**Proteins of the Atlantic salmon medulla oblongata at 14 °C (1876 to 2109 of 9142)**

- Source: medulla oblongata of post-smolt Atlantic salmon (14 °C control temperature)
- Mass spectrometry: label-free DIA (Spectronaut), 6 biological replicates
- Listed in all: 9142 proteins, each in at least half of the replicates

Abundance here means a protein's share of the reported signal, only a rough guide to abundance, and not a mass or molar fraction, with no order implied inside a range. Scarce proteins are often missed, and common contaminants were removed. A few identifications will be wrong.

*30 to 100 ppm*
Alanyl-tRNA synthetase domain-containing protein 1 (AASD1) [B5X319]; Apolipoprotein A-I-binding protein (AIBP) [B5X7F3]; GDP-Man:Man(3)GlcNAc(2)-PP-Dol alpha-1,2-mannosyltransferase (alg11) [A0A1S3MQC1]; AP-1 complex subunit mu-1 (AP1M1) [B5X228]; Ubiquitin-like modifier-activating enzyme ATG7 (ATG7) [C0H8W2]; ATP synthase subunit gamma (ATPG) [B5XB94]; Mitochondrial pyruvate carrier (BR44L) [B5X6D4]; Ubiquinol-cytochrome-c reductase complex assembly factor 2 (CF125) [C0H7N1]; Charged multivesicular body protein 2a (Chmp2a) [B3TDD9]; Calcium and integrin-binding protein 1 (CIB1) [B9EN53]; Chloride intracellular channel protein (CLIC4) [B5X4S9]; Cleft lip and palate transmembrane protein 1 (clptm1) [A0A1S3SXU3]; COP9 constitutive photomorphogenic homolog subunit 5 (cops5) [B5DFV3]; Ubiquinone biosynthesis monooxygenase COQ6, mitochondrial (coq6) [A0A1S3SP03]; Complexin-1 (CPLX1) [B5X245]; Lambda-crystallin (CRYL1) [B5X6Z9].
COP9 signalosome complex subunit 7a isoform X1 (csn7a) [A0A1S3NVD8]; UPF0160 protein MYG1, mitochondrial (cssa12h12orf10) [A0A1S3LFA2]; Catenin alpha-1 (ctnna1) [A0A1S3RNU3]; RNA helicase (DDX5) [C0HB50]; Peroxisomal 2,4-dienoyl-CoA reductase [(3E)-enoyl-CoA-producing] (decr2) [A0A1S3NFF9]; Dematin (DEMA) [B5X2T6]; Tyrosine-protein phosphatase auxilin isoform X1 (dnajc6) [A0A1S3KKM5]; Eukaryotic translation initiation factor 3 subunit A (eif3a) [A0A1S3RRZ4]; Eukaryotic translation initiation factor 3 subunit E (eif3e) [B5DGH9]; Transcription elongation factor B polypeptide 2 (ELOB) [B5XFL9]; Fatty acid-binding protein, heart (FABPH) [B5X5M2]; NADPH:adrenodoxin oxidoreductase, mitochondrial (fdxr) [A0A1S3Q4X3]; Haloacid dehalogenase-like hydrolase domain-containing protein 1A (HDD1A) [B5XA20]; Inositol-1-monophosphatase (IMPA1) [C0HBE4]; Iron-sulfur cluster assembly enzyme ISCU, mitochondrial (ISCU) [B5XFF3]; KIF-binding protein (kif1bp) [A0A1S3Q6T6].
Lamin-B2 (lmnb2) [A0A1S3KKC7]; Endoplasmic reticulum junction formation protein lunapark (LNPB) [B5X0Z5]; Glutamate dehydrogenase (LOC100136404) [A0A1S3Q4M8]; All-trans-retinol 13,14-reductase (LOC100196171) [A0A1S3S561]; calcium/calmodulin-dependent protein kinase (LOC100380658) [A0A1S3NDV9]; Nucleosome assembly protein 1-like 4 isoform X1 (LOC106560703) [A0A1S3KLV7]; Gigaxonin-like (LOC106560888) [A0A1S3KM75]; Switch-associated protein 70-like isoform X1 (LOC106561063) [A0A1S3KNA7]; CAP-Gly domain-containing linker protein 1-like (LOC106561138) [A0A1S3KNQ9]; Neuronal cell adhesion molecule-like isoform X1 (LOC106561640) [A0A1S3KRB8]; Potassium voltage-gated channel subfamily A member 1-like (LOC106561674) [A0A1S3KRT6]; Lysosomal acid phosphatase-like isoform X1 (LOC106561944) [A0A1S3KT40]; Prothrombin (LOC106561958) [A0A1S3KUC3]; Dynein light intermediate chain (LOC106561980) [A0A1S3KTM7]; MTSS1-like protein isoform X1 (LOC106562044) [A0A1S3KTM9]; CUGBP Elav-like family member 3-B isoform X1 (LOC106562123) [A0A1S3KU38].
Phosphatidylinositol transfer protein beta isoform-like isoform X2 (LOC106562676) [A0A1S3KWU1]; Coronin (LOC106562700) [A0A1S3KWY9]; UPF0606 protein KIAA1549L-like isoform X1 (LOC106562743) [A0A1S3KY59]; Small ubiquitin-related modifier (LOC106562996) [A0A1S3P0S5]; Secretory carrier-associated membrane protein (LOC106563043) [A0A1S3KYS5]; Delta-aminolevulinic acid dehydratase (LOC106563307) [A0A1S3L040]; 1,4-alpha-glucan-branching enzyme-like (LOC106563933) [A0A1S3L3I1]; Calpain-1 catalytic subunit-like (LOC106565008) [A0A1S3L7V5]; Transketolase-like (LOC106565155) [A0A1S3LAC8]; aminoacyl-tRNA hydrolase (LOC106565256) [A0A1S3L9J8]; Plexin-B1-like isoform X1 (LOC106565257) [A0A1S3L9K3]; Diacylglycerol kinase (LOC106565409) [A0A1S3LAI8]; Methylosome protein 50-like (LOC106565677) [A0A1S3LC33]; Succinate--CoA ligase (LOC106565836) [A0A1S3LD46]; Voltage-dependent calcium channel subunit alpha-2/delta-2-like (LOC106565984) [A0A1S3LF94]; Transporter (LOC106566388) [A0A1S3LFW3].
Syntenin-1-like (LOC106566441) [A0A1S3LHE2]; Glycerol-3-phosphate dehydrogenase (LOC106566713) [A0A1S3LHS8]; MICOS complex subunit MIC10 (LOC106566851) [A0A1S3LIP5]; Mitochondrial fission process protein 1 (LOC106566934) [A0A1S3LJ71]; RNA-binding protein Nova-1-like isoform X1 (LOC106567594) [A0A1S3LNL8]; Flotillin (LOC106567991) [A0A1S3LRH4]; Heterogeneous nuclear ribonucleoprotein D0-like isoform X1 (LOC106568327) [A0A1S3LT87]; Endoplasmic reticulum metallopeptidase 1-like (LOC106568440) [A0A1S3LTQ7]; 1-acyl-sn-glycerol-3-phosphate acyltransferase (LOC106568861) [A0A1S3LVW5]; Solute carrier family 12 member 7-like isoform X1 (LOC106569207) [A0A1S3LYP4]; Succinate dehydrogenase cytochrome b560 subunit, mitochondrial (LOC106569582) [B5XG17]; Secretogranin-2-like (LOC106569633) [A0A1S3M0F1]; Neurocan core protein-like (LOC106569686) [A0A1S3M0L4]; Myomegalin-like (LOC106569692) [A0A1S3M128]; T-complex protein 1 subunit gamma (LOC106569895) [A0A1S3M1Q3]; Protein rapunzel (LOC106570207) [A0A1S3M448].
Hippocalcin-like protein 1 (LOC106570710) [A0A1S3M6I0]; Cerebellin-2-like (LOC106571136) [A0A1S3M7W8]; non-specific serine/threonine protein kinase (LOC106571474) [A0A1S3MAN8]; Wiskott-Aldrich syndrome protein family member (LOC106571806) [A0A1S3MC39]; Transporter (LOC106571908) [A0A1S3MCM9]; Glucose-6-phosphate 1-dehydrogenase (LOC106571947) [A0A1S3MD97]; Dolichyl-diphosphooligosaccharide--protein glycosyltransferase 48 kDa subunit (LOC106572011) [A0A1S3MDA0]; Synaptotagmin-6-like (LOC106572565) [A0A1S3MGY4]; Glutamate receptor (LOC106572833) [A0A1S3MIY0]; Adenosylhomocysteinase (LOC106572868) [A0A1S3MII9]; CD44 antigen (LOC106573350) [A0A1S3ML13]; Glycine cleavage system H protein (LOC106573440) [A0A1S3MLJ6]; Myosin-10-like (LOC106574046) [A0A1S3MPN3]; ELAV-like protein (LOC106574070) [A0A1S3MPD6]; Neural cell adhesion molecule 2-like isoform X1 (LOC106574338) [A0A1S3MR61]; Interferon-induced protein 44-like (LOC106574482) [A0A1S3MRQ2].
Gap junction protein (LOC106575602) [A0A1S3MWX2]; Glutathione S-transferase kappa (LOC106576751) [A0A1S3N2A6]; Eukaryotic translation initiation factor 3 subunit L (LOC106576896) [A0A1S3N3K4]; Cytohesin-2 isoform X1 (LOC106577286) [A0A1S3N6M2]; Serine/threonine-protein phosphatase 2A 55 kDa regulatory subunit B (LOC106577354) [A0A1S3N6V8]; Apolipoprotein Eb-like (LOC106577506) [A0A1S3N6Y0]; GMP reductase (LOC106577801) [A0A1S3N8L4]; Dynactin subunit 1 (LOC106577911) [A0A1S3N8U0]; 3-phosphoinositide-dependent protein kinase 1 (LOC106578264) [A0A1S3NAC7]; Uncharacterized protein LOC106579049 (LOC106579049) [A0A1S3NEX2]; Regulating synaptic membrane exocytosis protein 2-like isoform X1 (LOC106579570) [A0A1S3NI41]; Aspartyl/asparaginyl beta-hydroxylase-like isoform X1 (LOC106579584) [A0A1S3NIT8]; Microtubule-associated protein (LOC106579667) [A0A1S3NJ45]; Proteasome activator complex subunit 2-like (LOC106579706) [A0A1S3NIT1]; 3-ketoacyl-CoA thiolase B, peroxisomal-like (LOC106579756) [A0A1S3NIW7]; LETM1 domain-containing protein LETM2, mitochondrial-like (LOC106580440) [A0A1S3NNL8].
Ubiquilin-4-like (LOC106580647) [A0A1S3NPQ8]; Hyaluronan and proteoglycan link protein 2-like (LOC106580773) [A0A1S3NQH4]; Adapter molecule crk-like (LOC106580783) [A0A1S3NR00]; Sodium/calcium exchanger 2-like (LOC106580848) [A0A1S3NQX2]; Collagen alpha-3(VI) chain-like isoform X1 (LOC106581666) [A0A1S3NVA4]; Septin (LOC106582140) [A0A1S3NYN7]; Interferon-inducible double-stranded RNA-dependent protein kinase activator A homolog (LOC106582463) [A0A1S3P0L1]; Heterogeneous nuclear ribonucleoprotein A3-like (LOC106582471) [A0A1S3P0E0]; Small ubiquitin-related modifier (LOC106582552) [A0A1S3P0T6]; RNA helicase (LOC106582679) [A0A1S3P1N6]; Ras-related protein Rab-7a-like isoform X1 (LOC106583206) [A0A1S3P4V0]; Plectin-like isoform X1 (LOC106583613) [A0A1S3P7B1]; aminoacyl-tRNA hydrolase (LOC106583630) [A0A1S3P7B8]; Uncharacterized protein isoform X1 (LOC106584198) [A0A1S3PAU2]; Retinal Mueller cells isomerohydrolase isoform X1 (LOC106584339) [A0A1S3PBH0]; UBX domain-containing protein 6-like (LOC106584400) [A0A1S3PBY9].
AFG3-like protein 1 (LOC106584530) [A0A1S3PCQ1]; Clathrin heavy chain (LOC106585059) [A0A1S3PFW9]; Succinyl-CoA:3-ketoacid-coenzyme A transferase (LOC106585202) [A0A1S3PGR8]; Pyridoxal kinase (LOC106586273) [A0A1S3PMN8]; Neuroblast differentiation-associated protein AHNAK-like (LOC106586451) [A0A1S3PNQ0]; Importin subunit alpha (LOC106586718) [A0A1S3PPZ9]; Tetraspanin (LOC106587471) [A0A1S3PUJ2]; threonine--tRNA ligase (LOC106587557) [A0A1S3PV10]; Talin-2-like (LOC106587616) [A0A1S3PVE0]; Epsin-1-like isoform X1 (LOC106588453) [A0A1S3Q0G9]; Biotinidase-like (LOC106588750) [A0A1S3Q0S9]; Cytosolic purine 5'-nucleotidase-like isoform X1 (LOC106588790) [A0A1S3Q150]; Unconventional myosin-Id-like (LOC106589294) [A0A1S3Q3M8]; Cytochrome c oxidase assembly factor 3 (LOC106589644) [A0A1S3Q5Y7]; Ras-related protein Rab-4 (LOC106589656) [A0A1S3Q642]; Poly(U)-binding-splicing factor PUF60-like isoform X1 (LOC106590178) [A0A1S3Q8P7].
Tensin-like isoform X1 (LOC106591349) [A0A1S3QDH7]; Fascin (LOC106591642) [A0A1S3QEA4]; Epsin-3-like isoform X1 (LOC106592115) [A0A1S3QHR6]; Enoyl-CoA delta isomerase 1, mitochondrial-like (LOC106592647) [A0A1S3QHI0]; STIP1 homology and U box-containing protein 1-like (LOC106593034) [A0A1S3QKG7]; Latrophilin-1-like (LOC106593267) [A0A1S3QL36]; ELAV-like protein (LOC106593504) [A0A1S3QJY2]; Leucine-rich repeat extensin-like protein 1 (LOC106593976) [A0A1S3QLG5]; MAGUK p55 subfamily member 6-like (LOC106594438) [A0A1S3QNJ0]; Coronin-7-like (LOC106594726) [A0A1S3QNF3]; Potassium voltage-gated channel subfamily A member 2-like (LOC106594880) [A0A1S3QQR7]; Ankyrin-2-like (LOC106595674) [A0A1S3QSZ4]; Elongation factor 2-like (LOC106595827) [A0A1S3QRF1]; Glutamate decarboxylase 1-like isoform X1 (LOC106600054) [A0A1S3R3D1]; Cell adhesion molecule 3-like isoform X1 (LOC106600493) [A0A1S3R4R3]; Potassium voltage-gated channel subfamily C member 1-like isoform X1 (LOC106600760) [A0A1S3R647].
Calmodulin-regulated spectrin-associated protein 3-like isoform X1 (LOC106600930) [A0A1S3R8W4]; Eukaryotic translation initiation factor 3 subunit D (LOC106601562) [A0A1S3RAF8]; Serine/threonine-protein kinase DCLK2-like (LOC106602362) [A0A1S3REY4]; Pre-mRNA-processing factor 19 (LOC106602585) [A0A1S3RF47]; Disks large homolog 4-like isoform X1 (LOC106603100) [A0A1S3RHM7]; Cofilin-2-like isoform X2 (LOC106603165) [A0A1S3RJC9]; AP complex subunit beta (LOC106603458) [A0A1S3RK47]; GATS-like protein 2 (LOC106603747) [A0A1S3RLY8]; Heterogeneous nuclear ribonucleoprotein H-like isoform X1 (LOC106603917) [A0A1S3RMX1]; Complement component 1 Q subcomponent-binding protein, mitochondrial (LOC106603944) [A0A1S3RMY6]; Sterol-4-alpha-carboxylate 3-dehydrogenase, decarboxylating-like (LOC106604248) [A0A1S3RR48]; Stress-70 protein, mitochondrial (LOC106604950) [A0A1S3RTF3]; ER membrane protein complex subunit 2 (LOC106605058) [A0A1S3RU12]; Poliovirus receptor-like isoform X1 (LOC106605406) [A0A1S3RXE5]; BTB/POZ domain-containing protein 17-like isoform X1 (LOC106606358) [A0A1S3S0K0]; cAMP-dependent protein kinase (LOC106606839) [A0A1S3S2U2].
Gamma-adducin-like isoform X1 (LOC106607248) [A0A1S3S5C3]; EH domain-containing protein 3 isoform X1 (LOC106607831) [A0A1S3S8M8]; Wiskott-Aldrich syndrome protein family member (LOC106609034) [A0A1S3SET8]; Leucine-rich repeat LGI family member 2-like (LOC106609075) [A0A1S3SF24]; Bifunctional epoxide hydrolase 2-like isoform X1 (LOC106611412) [A0A1S3SRV4]; Atlastin-1-like isoform X1 (LOC106611454) [A0A1S3SS21]; neuroblast differentiation-associated protein AHNAK-like (LOC106612274) [A0A1S3SWQ6]; Alpha-2-macroglobulin-like (LOC106612536) [A0A1S3SY27]; Sodium/calcium exchanger 2-like (LOC106612604) [A0A1S3SYH6]; Serine/threonine-protein kinase DCLK1-like isoform X1 (LOC106612896) [A0A1S3T0A6]; Isobutyryl-CoA dehydrogenase, mitochondrial-like (LOC106613017) [A0A1S3T153]; Cell adhesion molecule 1-like isoform X2 (LOC106613023) [A0A1S3T166]; Unconventional myosin-XVIIIa-like isoform X1 (LOC106613097) [A0A1S3T1L2]; U6 snRNA-associated Sm-like protein LSm3 (LSM3) [B9EL89]; LSM7 homolog, U6 small nuclear RNA associated (LSM7) [B5X6U1]; Microtubule-associated protein RP/EB family member 1 isoform X1 (mare1) [A0A1S3LJN6].
S-adenosylmethionine synthase (METK1) [C0H8K5]; Cob(I)yrinic acid a,c-diamide adenosyltransferase, mitochondrial (mmab) [A0A1S3NLG5]; NADH-ubiquinone oxidoreductase chain 5 (MT-ND5) [Q9ZZM3]; Translation initiation factor IF-2, mitochondrial (mtif2) [A0A1S3L6M9]; Major vault protein (MVP) [C0HA52]; Matrix-remodeling-associated protein 7 isoform X1 (mxra7) [A0A1S3RA53]; NADH-cytochrome b5 reductase (NB5R1) [B5X2Q9]; NADH dehydrogenase [ubiquinone] 1 alpha subcomplex subunit 2 (NDUA2) [B5XD35]; NADH dehydrogenase [ubiquinone] flavoprotein 2, mitochondrial (NDUV2) [B5X858]; NFU1 iron-sulfur cluster scaffold homolog, mitochondrial (NFU1) [B5X7M8]; Na/K/2Cl co-transporter (NKCC1a) [A9NJG3]; Nuclear migration protein nudC (NUDC) [C0H9I3]; Protein disulfide-isomerase A6 (PDIA6) [B5X291]; Protein-serine/threonine kinase (pdk1) [A0A1S3PM39]; PI-PLC X domain-containing protein 3 (plcxd3) [A0A1S3PG79]; Proteasome subunit alpha type (PSA7) [B9EM89].
Ras-related protein Rab-18 (RAB18) [B5X0U0]; Ras-related protein Rab-3 (RAB3B) [C0HBR0]; Histone-binding protein RBBP7 isoform X1 (rbbp7) [A0A1S3MYD7]; 60S ribosomal protein L23 (RL23) [B5X668]; Small ribosomal subunit protein eS7 (rps7) [P47839]; 40S ribosomal protein S11 (RS11) [Q9DF27]; Sterol carrier protein 2 (scp2) [A0A1S3M0N8]; Syntenin-1 isoform X2 (sdcbp) [A0A1S3Q902]; Epimerase family protein SDR39U1 (sdr39u1) [B5DG84]; Long-chain fatty acid transport protein 4 (slc27a4) [A0A1S3KRZ2]; non-specific serine/threonine protein kinase (stk39) [A0A1S3NW08]; phenylalanine--tRNA ligase (SYFA) [B5X2Q7]; Synaptotagmin-12 (syt12) [A0A1S3KL21]; TAR DNA-binding protein 43 (tardbp) [A0A1S3MDY6]; Protein disulfide-isomerase TMX3 (tmx3) [A0A1S3Q8Y1]; Tumor protein D54 like protein (tpd54) [M4V005].
Tropomyosin alpha-4 chain (TPM4) [B5X2S2]; Multifunctional methyltransferase subunit TRM112-like protein (TR112) [B5XBY1]; Splicing factor U2AF subunit (u2af2) [A0A1S3N4F6]; VAMP (Vesicle-associated membrane protein)-associated protein A isoform X2 (VAPA) [B9EMQ9]; Vesicular inhibitory amino acid transporter (VIAAT) [C0H9B2]; WD repeat-containing protein 11 isoform X1 (wdr11) [A0A1S3N361]; WD repeat domain phosphoinositide-interacting protein 1 isoform X1 (wipi1) [A0A1S3Q5K1]; Protein YIPF3 (YIPF3) [B5X250]; Synaptobrevin homolog YKT6 isoform X1 (ykt6) [A0A1S3PEL9]; Zinc finger C2HC domain-containing protein 1A isoform X1 (zc2hc1a) [A0A1S3NCA7].